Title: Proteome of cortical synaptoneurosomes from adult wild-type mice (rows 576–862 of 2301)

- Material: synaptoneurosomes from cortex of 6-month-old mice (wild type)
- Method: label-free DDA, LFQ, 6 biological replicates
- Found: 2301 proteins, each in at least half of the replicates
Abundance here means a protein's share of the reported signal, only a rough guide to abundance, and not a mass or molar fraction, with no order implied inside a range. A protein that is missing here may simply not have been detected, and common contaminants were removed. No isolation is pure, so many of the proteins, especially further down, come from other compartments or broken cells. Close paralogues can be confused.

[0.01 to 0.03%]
- Aars1, Alanine--tRNA ligase, cytoplasmic [Q8BGQ7]	known location: cytoplasm and nucleus
- Abi1, Abl interactor 1 [Q8CBW3]	known location: cytoplasm and nucleus
- Ablim1, Actin-binding LIM protein 1 [Q8K4G5]	known location: cytoplasm and cytoskeleton
- Acad9, Complex I assembly factor ACAD9, mitochondrial [Q8JZN5]	known location: mitochondrion
- Acadvl, Very long-chain specific acyl-CoA dehydrogenase, mitochondrial [P50544]	known location: mitochondrion
- Acot7, Cytosolic acyl coenzyme A thioester hydrolase [Q91V12]	known location: cytoplasm and cytosol
- Acot9/Acot10, Acyl-coenzyme A thioesterase 9, mitochondrial [Q9R0X4]	known location: mitochondrion
- Acsf2, Medium-chain acyl-CoA ligase ACSF2, mitochondrial [Q8VCW8]	known location: mitochondrion
- Actr3b, Actin-related protein 3B [Q641P0]	known location: cytoplasm and cytoskeleton
- Adam22, Disintegrin and metalloproteinase domain-containing protein 22 [Q9R1V6]	known location: cell membrane and cell projection
- Adgrl1, Adhesion G protein-coupled receptor L1 [Q80TR1]	known location: cell membrane and cell projection
- Agap2, Arf-GAP with GTPase, ANK repeat and PH domain-containing protein 2 [Q3UHD9]	known location: cytoplasm and nucleus
- Ak1, Adenylate kinase isoenzyme 1 [Q9R0Y5]	known location: cytoplasm
- Akr1a1, Aldo-keto reductase family 1 member A1 [Q9JII6]	known location: cytoplasm and cytosol
- Alb, Albumin [P07724]	known location: secreted
- Aldh1b1, Aldehyde dehydrogenase X, mitochondrial [Q9CZS1]	known location: mitochondrion
- Anxa5, Annexin A5 [P48036]
- Anxa6, Annexin A6 [P14824]	known location: cytoplasm and melanosome
- Ap3d1, AP-3 complex subunit delta-1 [O54774]	known location: cytoplasm and Golgi
- App, Amyloid-beta precursor protein [P12023]	known location: cell membrane and membrane
- Arfgap1, ADP-ribosylation factor GTPase-activating protein 1 [Q9EPJ9]	known location: cytoplasm and Golgi
- Arhgap1, Rho GTPase-activating protein 1 [Q5FWK3]	known location: cytoplasm
- Arhgap32, Rho GTPase-activating protein 32 [Q811P8]	known location: postsynaptic density and cell projection
- Arpc2, Actin-related protein 2/3 complex subunit 2 [Q9CVB6]	known location: cytoplasm and cytoskeleton
- Arpc3, Actin-related protein 2/3 complex subunit 3 [Q9JM76]	known location: cytoplasm and cytoskeleton
- Arpc4, Actin-related protein 2/3 complex subunit 4 [P59999]	known location: cytoplasm and cytoskeleton
- Arpc5l, Actin-related protein 2/3 complex subunit 5-like protein [Q9D898]	known location: cytoplasm and cytoskeleton
- Asrgl1, Isoaspartyl peptidase/L-asparaginase [Q8C0M9]	known location: cytoplasm
- Ass1, Argininosuccinate synthase [P16460]	known location: cytoplasm and cytosol
- Astn1, Astrotactin-1 [Q61137]	known location: cell membrane and perikaryon
- Atad1, Outer mitochondrial transmembrane helix translocase [Q9D5T0]	known location: mitochondrion and peroxisome
- Atp6v1f, V-type proton ATPase subunit F [Q9D1K2]	known location: cytoplasmic vesicle and secretory vesicle
- Bcas1, Breast carcinoma-amplified sequence 1 homolog [Q80YN3]	known location: cytoplasm
- Bdh1, D-beta-hydroxybutyrate dehydrogenase, mitochondrial [Q80XN0]	known location: mitochondrion
- Bpnt1, 3'(2'),5'-bisphosphate nucleotidase 1 [Q9Z0S1]
- C2cd2l, Phospholipid transfer protein C2CD2L [Q80X80]	known location: endoplasmic reticulum and cell membrane
- Cacna1e, Voltage-dependent R-type calcium channel subunit alpha-1E [Q61290]	known location: membrane
- Cacna2d3, Voltage-dependent calcium channel subunit alpha-2/delta-3 [Q9Z1L5]	known location: membrane
- Cacnb4, Voltage-dependent L-type calcium channel subunit beta-4 [Q8R0S4]
- Cadm4, Cell adhesion molecule 4 [Q8R464]	known location: membrane
- Calb1, Calbindin [P12658]
- Cbr1, Carbonyl reductase [NADPH] 1 [P48758]	known location: cytoplasm
- Cct4, T-complex protein 1 subunit delta [P80315]	known location: cytoplasm and melanosome
- Cct5, T-complex protein 1 subunit epsilon [P80316]	known location: cytoplasm and cytoskeleton
- Cct7, T-complex protein 1 subunit eta [P80313]	known location: cytoplasm
- Cd200, OX-2 membrane glycoprotein [O54901]	known location: cell membrane
- Cd47, Leukocyte surface antigen CD47 [Q61735]	known location: cell membrane
- Cdk5, Cyclin-dependent kinase 5 [P49615]	known location: nucleus and cytoplasm
- Cds2, Phosphatidate cytidylyltransferase 2 [Q99L43]	known location: endoplasmic reticulum
- Cep170b, Centrosomal protein of 170 kDa protein B [Q80U49]	known location: cytoplasm and cytoskeleton
- Ckap4, Cytoskeleton-associated protein 4 [Q8BMK4]	known location: endoplasmic reticulum and cell membrane
- Ckap5, Cytoskeleton-associated protein 5 [A2AGT5]	known location: cytoplasm and cytoskeleton
- Clasp2, CLIP-associating protein 2 [Q8BRT1]	known location: cytoplasm and cytoskeleton
- Cldn11, Claudin-11 [Q60771]	known location: cell junction and tight junction
- Clip2, CAP-Gly domain-containing linker protein 2 [Q9Z0H8]	known location: cytoplasm and cytoskeleton
- Clu, Clusterin [Q06890]	known location: secreted and nucleus
- Clybl, Citramalyl-CoA lyase, mitochondrial [Q8R4N0]	known location: mitochondrion
- Cnksr2, Connector enhancer of kinase suppressor of ras 2 [Q80YA9]	known location: cytoplasm and membrane
- Cnrip1, CB1 cannabinoid receptor-interacting protein 1 [Q5M8N0]
- Cntn2, Contactin-2 [Q61330]	known location: cell membrane
- Cntnap1, Contactin-associated protein 1 [O54991]	known location: membrane and cell junction
- Cntnap2, Contactin-associated protein-like 2 [Q9CPW0]	known location: membrane and cell projection
- Coro2a, Coronin-2A [Q8C0P5]
- Coro2b, Coronin-2B [Q8BH44]	known location: cytoplasm and cytoskeleton
- Cotl1, Coactosin-like protein [Q9CQI6]	known location: cytoplasm and cytoskeleton
- Cpe, Carboxypeptidase E [Q00493]	known location: cytoplasmic vesicle and secretory vesicle
- Cplx2, Complexin-2 [P84086]	known location: cytoplasm and cytosol
- Crat, Carnitine O-acetyltransferase [P47934]	known location: endoplasmic reticulum and peroxisome
- Cryab, Alpha-crystallin B chain [P23927]	known location: cytoplasm and cytosol
- Ctnnd2, Catenin delta-2 [O35927]	known location: nucleus and cell junction
- Cyrib, CYFIP-related Rac1 interactor B [Q921M7]	known location: membrane and mitochondrion
- Dbnl, Drebrin-like protein [Q62418]	known location: cytoplasm and cytoskeleton
- Dbt, Lipoamide acyltransferase component of branched-chain alpha-keto acid dehydrogenase complex, mitochondrial [P53395]	known location: mitochondrion
- Decr1, 2,4-dienoyl-CoA reductase [(3E)-enoyl-CoA-producing], mitochondrial [Q9CQ62]	known location: mitochondrion
- Dlgap2, Disks large-associated protein 2 [Q8BJ42]	known location: cell membrane and postsynaptic density
- Dlgap3, Disks large-associated protein 3 [Q6PFD5]	known location: cell membrane and postsynaptic density
- Dlgap4, Disks large-associated protein 4 [B1AZP2]	known location: membrane
- Dmtn, Dematin [Q9WV69]	known location: cytoplasm and cytosol
- Dnaja1, DnaJ homolog subfamily A member 1 [P63037]	known location: membrane and cytoplasm
- Dnaja2, DnaJ homolog subfamily A member 2 [Q9QYJ0]	known location: membrane
- Dnajc5, DnaJ homolog subfamily C member 5 [P60904]	known location: cytoplasm and cytosol
- Dstn, Destrin [Q9R0P5]
- Dync1i1, Cytoplasmic dynein 1 intermediate chain 1 [O88485]	known location: cytoplasm and chromosome
- Dync1li1, Cytoplasmic dynein 1 light intermediate chain 1 [Q8R1Q8]	known location: cytoplasm and chromosome
- Dynlrb1, Dynein light chain roadblock-type 1 [P62627]	known location: cytoplasm and cytoskeleton
- Eef1a2, Elongation factor 1-alpha 2 [P62631]	known location: endoplasmic reticulum
- Eef1b, Elongation factor 1-beta [O70251]
- Efr3b, Protein EFR3 homolog B [Q6ZQ18]	known location: cell membrane and cytoplasm
- Eif4a2, Eukaryotic initiation factor 4A-II [P10630]
- Eif5a/Eif5a2, Eukaryotic translation initiation factor 5A-1 [P63242]	known location: cytoplasm and nucleus
- Endod1, Endonuclease domain-containing 1 protein [Q8C522]	known location: secreted
- Epn1, Epsin-1 [Q80VP1]	known location: cytoplasm and cell membrane
- Eps15l1, Epidermal growth factor receptor substrate 15-like 1 [Q60902]	known location: cell membrane and nucleus
- Ermn, Ermin [Q5EBJ4]	known location: cytoplasm and cytoskeleton
- Ezr, Ezrin [P26040]	known location: apical cell membrane and cell projection
- Fabp5, Fatty acid-binding protein 5 [Q05816]	known location: cytoplasm and nucleus
- Fech, Ferrochelatase, mitochondrial [P22315]	known location: mitochondrion
- Fkbp1a, Peptidyl-prolyl cis-trans isomerase FKBP1A [P26883]	known location: cytoplasm and cytosol
- Gabra1, Gamma-aminobutyric acid receptor subunit alpha-1 [P62812]	known location: postsynaptic cell membrane and cell membrane
- Gabrb2, Gamma-aminobutyric acid receptor subunit beta-2 [P63137]	known location: postsynaptic cell membrane and cell membrane
- Ganab, Neutral alpha-glucosidase AB [Q8BHN3]	known location: endoplasmic reticulum and Golgi
- Gfap, Glial fibrillary acidic protein [P03995]	known location: cytoplasm
- Gfm1, Elongation factor G, mitochondrial [Q8K0D5]	known location: mitochondrion
- Gja1, Gap junction alpha-1 protein [P23242]	known location: cell membrane and cell junction
- Glo1, Lactoylglutathione lyase [Q9CPU0]
- Gna11, Guanine nucleotide-binding protein subunit alpha-11 [P21278]	known location: cell membrane and cytoplasm
- Gna13, Guanine nucleotide-binding protein subunit alpha-13 [P27601]	known location: membrane and melanosome
- Gnas, Guanine nucleotide-binding protein G(s) subunit alpha isoforms short [P63094]	known location: cell membrane
- Gng13, Guanine nucleotide-binding protein G(I)/G(S)/G(O) subunit gamma-13 [Q9JMF3]	known location: cell membrane
- Gpd1l, Glycerol-3-phosphate dehydrogenase 1-like protein [Q3ULJ0]	known location: cytoplasm
- Gria1, Glutamate receptor 1 [P23818]	known location: cell membrane and endoplasmic reticulum
- Gria3, Glutamate receptor 3 [Q9Z2W9]	known location: cell membrane and postsynaptic cell membrane
- Grin2a, Glutamate receptor ionotropic, NMDA 2A [P35436]	known location: cell projection and dendritic spine
- Grin2b, Glutamate receptor ionotropic, NMDA 2B [Q01097]	known location: cell membrane and postsynaptic cell membrane
- Grm2, Metabotropic glutamate receptor 2 [Q14BI2]	known location: cell membrane and synapse
- Grm3, Metabotropic glutamate receptor 3 [Q9QYS2]	known location: cell membrane
- Grm5, Metabotropic glutamate receptor 5 [Q3UVX5]	known location: cell membrane
- Grpel1, GrpE protein homolog 1, mitochondrial [Q99LP6]	known location: mitochondrion
- Gstp1/Gstp2, Glutathione S-transferase P 1 [P19157]	known location: cytoplasm and mitochondrion
- Hadh, Hydroxyacyl-coenzyme A dehydrogenase, mitochondrial [Q61425]	known location: mitochondrion and nucleus
- Hagh, Hydroxyacylglutathione hydrolase, mitochondrial [Q99KB8]	known location: mitochondrion and cytoplasm
- Hapln1, Hyaluronan and proteoglycan link protein 1 [Q9QUP5]	known location: secreted and extracellular space
- Hba, Hemoglobin subunit alpha [P01942]
- Hdhd5, Haloacid dehalogenase-like hydrolase domain-containing 5 [Q91WM2]
- Hepacam, Hepatic and glial cell adhesion molecule [Q640R3]	known location: cytoplasm and cell membrane
- Hibadh, 3-hydroxyisobutyrate dehydrogenase, mitochondrial [Q99L13]	known location: mitochondrion
- Hibch, 3-hydroxyisobutyryl-CoA hydrolase, mitochondrial [Q8QZS1]	known location: mitochondrion
- Hint2, Adenosine 5'-monophosphoramidase HINT2 [Q9D0S9]	known location: mitochondrion
- Hist1h2bp/H2bc12/H2bc4/…, Histone H2B type 1-P [Q8CGP2]	known location: nucleus and chromosome
- Hmox2, Heme oxygenase 2 [O70252]	known location: microsome membrane and endoplasmic reticulum
- Hpca, Neuron-specific calcium-binding protein hippocalcin [P84075]	known location: cytoplasm and cytosol
- Hprt1, Hypoxanthine-guanine phosphoribosyltransferase [P00493]	known location: cytoplasm
- Hsd17b10, 3-hydroxyacyl-CoA dehydrogenase type-2 [O08756]	known location: mitochondrion
- Hycc2, Hyccin 2 [Q8C729]	known location: cytoplasm and cytosol
- Hyou1, Hypoxia up-regulated protein 1 [Q9JKR6]	known location: endoplasmic reticulum
- Icam5, Intercellular adhesion molecule 5 [Q60625]	known location: membrane
- Idh1, Isocitrate dehydrogenase [NADP] cytoplasmic [O88844]	known location: cytoplasm and cytosol
- Kctd16, BTB/POZ domain-containing protein KCTD16 [Q5DTY9]	known location: presynaptic cell membrane and postsynaptic cell membrane
- Kiaa0513, Uncharacterized protein KIAA0513 [Q8R0A7]
- Kif21a, Kinesin-like protein KIF21A [Q9QXL2]	known location: cytoplasm and cytoskeleton
- Kif2a, Kinesin-like protein KIF2A [P28740]	known location: cytoplasm and cytoskeleton
- Kpnb1, Importin subunit beta-1 [P70168]	known location: cytoplasm and nucleus
- Kras, GTPase KRas [P32883]	known location: cell membrane and endomembrane system
- Lancl2, LanC-like protein 2 [Q9JJK2]	known location: nucleus and cytoplasm
- Lap3, Cytosol aminopeptidase [Q9CPY7]	known location: cytoplasm
- Lrp1, Prolow-density lipoprotein receptor-related protein 1 [Q91ZX7]	known location: cell membrane and membrane
- Lrrc57, Leucine-rich repeat-containing protein 57 [Q9D1G5]	known location: membrane
- Madd, MAP kinase-activating death domain protein [Q80U28]	known location: cell membrane and cytoplasm
- Map1lc3a, Microtubule-associated protein 1 light chain 3 alpha [Q91VR7]	known location: endomembrane system and cytoplasmic vesicle
- Map2k1, Dual specificity mitogen-activated protein kinase kinase 1 [P31938]	known location: cytoplasm and cytoskeleton
- Map4, Microtubule-associated protein 4 [P27546]	known location: cytoplasm and cytoskeleton
- Mapre2, Microtubule-associated protein RP/EB family member 2 [Q8R001]	known location: cytoplasm and cytoskeleton
- Mccc1, Methylcrotonoyl-CoA carboxylase subunit alpha, mitochondrial [Q99MR8]	known location: mitochondrion
- Me2, NAD-dependent malic enzyme, mitochondrial [Q99KE1]	known location: mitochondrion
- Mff, Mitochondrial fission factor [Q6PCP5]	known location: mitochondrion and peroxisome
- Mfn2, Mitofusin-2 [Q80U63]	known location: mitochondrion
- Mif, Macrophage migration inhibitory factor [P34884]	known location: secreted and cytoplasm
- Mmut, Methylmalonyl-CoA mutase, mitochondrial [P16332]	known location: mitochondrion and cytoplasm
- Mpc2, Mitochondrial pyruvate carrier 2 [Q9D023]	known location: mitochondrion
- Mpst, 3-mercaptopyruvate sulfurtransferase [Q99J99]	known location: cytoplasm and mitochondrion
- Mrpl12, Large ribosomal subunit protein bL12m [Q9DB15]	known location: mitochondrion
- Mtcl3, Microtubule cross-linking factor 3 [Q6NZL0]	known location: membrane
- Mtpn, Myotrophin [P62774]	known location: cytoplasm and nucleus
- Mtx1, Metaxin-1 [P47802]	known location: mitochondrion
- Mtx2, Metaxin-2 [O88441]	known location: mitochondrion
- Myh9, Myosin-9 [Q8VDD5]	known location: cytoplasm and cytoskeleton
- Myl12b/Myl9, Myosin regulatory light chain 12B [Q3THE2]
- Myo18a, Unconventional myosin-XVIIIa [Q9JMH9]	known location: Golgi and cytoplasm
- Nap1l1, Nucleosome assembly protein 1-like 1 [P28656]	known location: nucleus and cytoplasm
- Naxd, ATP-dependent (S)-NAD(P)H-hydrate dehydratase [Q9CZ42]	known location: mitochondrion
- Naxe, NAD(P)H-hydrate epimerase [Q8K4Z3]	known location: mitochondrion and secreted
- Ncan, Neurocan core protein [P55066]	known location: secreted
- Ncdn, Neurochondrin [Q9Z0E0]	known location: cytoplasm and cytosol
- Ndrg1, Protein NDRG1 [Q62433]	known location: cytoplasm and cytosol
- Ndufa3, NADH dehydrogenase [ubiquinone] 1 alpha subcomplex subunit 3 [Q9CQ91]	known location: mitochondrion
- Ndufb6, NADH dehydrogenase [ubiquinone] 1 beta subcomplex subunit 6 [Q3UIU2]	known location: mitochondrion
- Ndufs8, NADH dehydrogenase [ubiquinone] iron-sulfur protein 8, mitochondrial [Q8K3J1]	known location: mitochondrion
- Nebl, LIM zinc-binding domain-containing Nebulette [Q9DC07]	known location: cytoplasm
- Nfs1, Cysteine desulfurase [Q9Z1J3]	known location: mitochondrion
- Nlgn3, Neuroligin-3 [Q8BYM5]	known location: cell membrane and synapse
- Nme2, Nucleoside diphosphate kinase B [Q01768]	known location: cytoplasm and cell projection
- Nptxr, Neuronal pentraxin receptor [Q99J85]	known location: membrane
- Nrxn1, Neurexin-1 [Q9CS84]	known location: presynaptic cell membrane
- Nrxn3, Neurexin-3 [Q6P9K9]	known location: presynaptic cell membrane
- Nsfl1c, NSFL1 cofactor p47 [Q9CZ44]	known location: nucleus and Golgi
- Nt5dc3, 5'-nucleotidase domain-containing protein 3 [Q3UHB1]
- Ociad1, OCIA domain-containing protein 1 [Q9CRD0]	known location: endosome
- Ogt, UDP-N-acetylglucosamine--peptide N-acetylglucosaminyltransferase 110 kDa subunit [Q8CGY8]	known location: cytoplasm and nucleus
- Olfm1, Noelin [O88998]	known location: secreted and synapse
- Otub1, Ubiquitin thioesterase OTUB1 [Q7TQI3]	known location: cytoplasm
- Pacs1, Phosphofurin acidic cluster sorting protein 1 [Q8K212]	known location: Golgi
- Pafah1b1, Platelet-activating factor acetylhydrolase IB subunit beta [P63005]	known location: cytoplasm and cytoskeleton
- Pak1, Serine/threonine-protein kinase PAK 1 [O88643]	known location: cytoplasm and cell junction
- Pcbp1, Poly(rC)-binding protein 1 [P60335]	known location: nucleus and cytoplasm
- Pdia6, Protein disulfide-isomerase A6 [Q922R8]	known location: endoplasmic reticulum and cell membrane
- Pdk2, [Pyruvate dehydrogenase (acetyl-transferring)] kinase isozyme 2, mitochondrial [Q9JK42]	known location: mitochondrion
- Pdxk, Pyridoxal kinase [Q8K183]	known location: cytoplasm and cytosol
- Pea15, Astrocytic phosphoprotein PEA-15 [Q62048]	known location: cytoplasm
- Pex5l, PEX5-related protein [Q8C437]	known location: cytoplasm and membrane
- Pfkl, ATP-dependent 6-phosphofructokinase, liver type [P12382]	known location: cytoplasm
- Pfn1, Profilin-1 [P62962]	known location: cytoplasm and cytoskeleton
- Pfn2, Profilin-2 [Q9JJV2]	known location: cytoplasm and cytoskeleton
- Pgm1, Phosphoglucomutase-1 [Q9D0F9]	known location: cytoplasm
- Phactr1, Phosphatase and actin regulator 1 [Q2M3X8]	known location: cytoplasm and synapse
- Pip4k2b, Phosphatidylinositol 5-phosphate 4-kinase type-2 beta [Q80XI4]	known location: endoplasmic reticulum and cell membrane
- Pitpna, Phosphatidylinositol transfer protein alpha isoform [P53810]	known location: cytoplasm and nucleus
- Pitpnm2, Membrane-associated phosphatidylinositol transfer protein 2 [Q6ZPQ6]	known location: endomembrane system and cytoplasm
- Plppr4, Phospholipid phosphatase-related protein type 4 [Q7TME0]	known location: postsynaptic density membrane
- Ppib, Peptidyl-prolyl cis-trans isomerase B [P24369]	known location: endoplasmic reticulum and melanosome
- Ppid, Peptidyl-prolyl cis-trans isomerase D [Q9CR16]	known location: cytoplasm and nucleus
- Ppp1r1b, Protein phosphatase 1 regulatory subunit 1B [Q60829]	known location: cytoplasm
- Ppp2r2a, Serine/threonine-protein phosphatase 2A 55 kDa regulatory subunit B alpha isoform [Q6P1F6]
- Ppp2r5e, Serine/threonine-protein phosphatase 2A 56 kDa regulatory subunit epsilon isoform [Q61151]	known location: cytoplasm
- Ppt1, Palmitoyl-protein thioesterase 1 [O88531]	known location: lysosome and secreted
- Prdx4, Peroxiredoxin-4 [O08807]	known location: cytoplasm and endoplasmic reticulum
- Prkcb, Protein kinase C beta type [P68404]	known location: cytoplasm and nucleus
- Prkcsh, Glucosidase 2 subunit beta [O08795]	known location: endoplasmic reticulum
- Prxl2a, Peroxiredoxin-like 2A [Q9CYH2]	known location: cytoplasm and secreted
- Psat1, Phosphoserine aminotransferase [Q99K85]
- Psma1, Proteasome subunit alpha type-1 [Q9R1P4]	known location: cytoplasm and nucleus
- Psma5, Proteasome subunit alpha type-5 [Q9Z2U1]	known location: cytoplasm and nucleus
- Psma7, Proteasome subunit alpha type-7 [Q9Z2U0]	known location: cytoplasm and nucleus
- Ptprs, Receptor-type tyrosine-protein phosphatase S [B0V2N1]	known location: cell membrane and cell projection
- Ptprz1, Receptor-type tyrosine-protein phosphatase zeta [B9EKR1]	known location: cell membrane and secreted
- Pygm, Glycogen phosphorylase, muscle form [Q9WUB3]
- Rab1b, Ras-related protein Rab-1B [Q9D1G1]	known location: cytoplasm and membrane
- Rab35, Ras-related protein Rab-35 [Q6PHN9]	known location: cell membrane and membrane
- Rap2a, Ras-related protein Rap-2a [Q80ZJ1]	known location: midbody and cell projection
- Rapgef4, Rap guanine nucleotide exchange factor 4 [Q9EQZ6]	known location: cytoplasm and membrane
- Rcn2, Reticulocalbin-2 [Q8BP92]	known location: endoplasmic reticulum
- Rhoa/Rhoc, Transforming protein RhoA [Q9QUI0]	known location: cell membrane and cytoplasm
- Rhog, Rho-related GTP-binding protein RhoG [P84096]	known location: cell membrane
- Rhot1, Mitochondrial Rho GTPase 1 [Q8BG51]	known location: mitochondrion
- Rida, 2-iminobutanoate/2-iminopropanoate deaminase [P52760]	known location: cytoplasm and nucleus
- Rims1, Regulating synaptic membrane exocytosis protein 1 [Q99NE5]	known location: cell membrane and synapse
- Rock2, Rho-associated protein kinase 2 [P70336]	known location: cytoplasm and cell membrane
- Rpl23a, Large ribosomal subunit protein uL23 [P62751]	known location: cytoplasm and nucleus
- Rpl4, Large ribosomal subunit protein uL4 [Q9D8E6]	known location: cytoplasm
- Rpl6, Large ribosomal subunit protein eL6 [P47911]	known location: cytoplasm and cytosol
- Rpl7, Large ribosomal subunit protein uL30 [P14148]	known location: cytoplasm
- Rplp0, Large ribosomal subunit protein uL10 [P14869]	known location: nucleus and cytoplasm
- Rplp2, Large ribosomal subunit protein P2 [P99027]
- Rpn1, Dolichyl-diphosphooligosaccharide--protein glycosyltransferase subunit 1 [Q91YQ5]	known location: endoplasmic reticulum
- Rufy3, Protein RUFY3 [Q9D394]	known location: cytoplasm and endomembrane system
- Sars1, Serine--tRNA ligase, cytoplasmic [P26638]	known location: cytoplasm and nucleus
- Sbf1, Myotubularin-related protein 5 [Q6ZPE2]	known location: cytoplasm and perinuclear region
- Scrn1, Secernin-1 [Q9CZC8]	known location: cytoplasm
- Sec22b, Vesicle-trafficking protein SEC22b [O08547]	known location: endoplasmic reticulum and Golgi
- Septin2, Septin-2 [P42208]	known location: cytoplasm and cytoskeleton
- Septin4, Septin-4 [P28661]	known location: cytoplasm and cell projection
- Sh3glb2, Endophilin-B2 [Q8R3V5]	known location: cytoplasm
- Shisa7, Protein shisa-7 [Q8C3Q5]	known location: postsynaptic density membrane
- Sipa1l1, Signal-induced proliferation-associated 1-like protein 1 [Q8C0T5]	known location: cytoplasm and cytoskeleton
- Slc30a3, Probable proton-coupled zinc antiporter SLC30A3 [P97441]	known location: cytoplasmic vesicle and secretory vesicle
- Slc32a1, Vesicular inhibitory amino acid transporter [O35633]	known location: cytoplasmic vesicle membrane and presynapse
- Slc39a10, Zinc transporter ZIP10 [Q6P5F6]	known location: cell membrane and apical cell membrane
- Slc6a17, Sodium-dependent neutral amino acid transporter SLC6A17 [Q8BJI1]	known location: cytoplasmic vesicle and secretory vesicle
- Slc8a1, Sodium/calcium exchanger 1 [P70414]	known location: cell membrane
- Snap47, Synaptosomal-associated protein 47 [Q8R570]	known location: endomembrane system and cytoplasm
- Sorbs2, Sorbin and SH3 domain-containing protein 2 [Q3UTJ2]	known location: cytoplasm and perinuclear region
- Strn, Striatin [O55106]	known location: cytoplasm and membrane
- Stum, Protein stum homolog [Q0VBF8]	known location: membrane
- Stx7, Syntaxin-7 [O70439]	known location: early endosome membrane
- Suclg2, Succinate--CoA ligase [GDP-forming] subunit beta, mitochondrial [Q9Z2I8]	known location: mitochondrion
- Syngr1, Synaptogyrin-1 [O55100]	known location: cytoplasmic vesicle and secretory vesicle
- Syt2, Synaptotagmin-2 [P46097]	known location: cytoplasmic vesicle and secretory vesicle
- Syt7, Synaptotagmin-7 [Q9R0N7]	known location: cell membrane and presynaptic cell membrane
- Tcp1, T-complex protein 1 subunit alpha [P11983]	known location: cytoplasm and cytosol
- Tfam, Transcription factor A, mitochondrial [P40630]	known location: mitochondrion and nucleus
- Timm10, Mitochondrial import inner membrane translocase subunit Tim10 [P62073]	known location: mitochondrion
- Timm44, Mitochondrial import inner membrane translocase subunit TIM44 [O35857]	known location: mitochondrion
- Timm9, Mitochondrial import inner membrane translocase subunit Tim9 [Q9WV98]	known location: mitochondrion
- Tmem65, Transmembrane protein 65 [Q4VAE3]	known location: cell membrane and mitochondrion
- Tom1l2, TOM1-like protein 2 [Q5SRX1]
- Tomm5, Mitochondrial import receptor subunit TOM5 homolog [B1AXP6]	known location: mitochondrion
- Tpm1, Tropomyosin alpha-1 chain [P58771]	known location: cytoplasm and cytoskeleton
- Tppp3, Tubulin polymerization-promoting protein family member 3 [Q9CRB6]	known location: cytoplasm and cytoskeleton
- Trap1, Heat shock protein 75 kDa, mitochondrial [Q9CQN1]	known location: mitochondrion
- Ttc7b, Tetratricopeptide repeat protein 7B [E9Q6P5]	known location: cytoplasm and cytosol
- Tuba1b, Tubulin alpha-1B chain [P05213]	known location: cytoplasm and cytoskeleton
- Txn, Thioredoxin [P10639]	known location: nucleus and cytoplasm
- Ugp2, UTP--glucose-1-phosphate uridylyltransferase [Q91ZJ5]	known location: cytoplasm
- Unc13a, Protein unc-13 homolog A [Q4KUS2]	known location: cytoplasm and cell membrane
- Uqcrh, Cytochrome b-c1 complex subunit 6, mitochondrial [P99028]	known location: mitochondrion
- Vamp1, Vesicle-associated membrane protein 1 [Q62442]	known location: cytoplasmic vesicle and secretory vesicle
- Vwa8, von Willebrand factor A domain-containing protein 8 [Q8CC88]	known location: mitochondrion
- Wasf1, Actin-binding protein WASF1 [Q8R5H6]	known location: cytoplasm and cytoskeleton